# FAM98B Family with sequence similarity 98 member B, Bos taurus [F1MH61]

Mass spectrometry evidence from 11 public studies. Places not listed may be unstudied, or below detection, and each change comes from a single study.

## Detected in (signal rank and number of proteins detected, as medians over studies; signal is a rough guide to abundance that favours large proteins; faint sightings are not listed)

- kidney: rank 1400 of 5200 (1 study)
- rumen epithelium: rank 1300 of 3000 (1 study)
- anterior pituitary: rank 1500 of 3800 (1 study)
- testis: rank 1700 of 4400 (1 study)
- MDBK cells: rank 1500 of 3100 (1 study)
- blastocyst: rank 1300 of 2200 (2 studies, 1000 to 1600)
- MDBK cells (Bos taurus with Caprine alphaherpesvirus 1): rank 1600 of 3100 (1 study)
- peripheral blood lymphocytes: rank 1200 of 1900 (1 study)
- submandibular gland: rank 1600 of 3100 (1 study)
- cumulus cells: rank 1400 of 2100 (1 study)
- arcuate nucleus: rank 2000 of 4300 (1 study)